## SMAP1, Small ArfGAP 1 in Macaca fascicularis

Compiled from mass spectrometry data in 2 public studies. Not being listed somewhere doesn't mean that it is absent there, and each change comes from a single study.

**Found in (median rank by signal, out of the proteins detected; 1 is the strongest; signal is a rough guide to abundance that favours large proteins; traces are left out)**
  spinal cord | no. 1500 of 5200 (1 study)
  cerebral cortex | no. 1800 of 5300 (1 study)

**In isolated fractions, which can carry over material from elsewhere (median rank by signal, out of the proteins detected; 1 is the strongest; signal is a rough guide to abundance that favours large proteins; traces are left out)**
  cerebral cortex, synaptosomes | no. 860 of 7900 (1 study)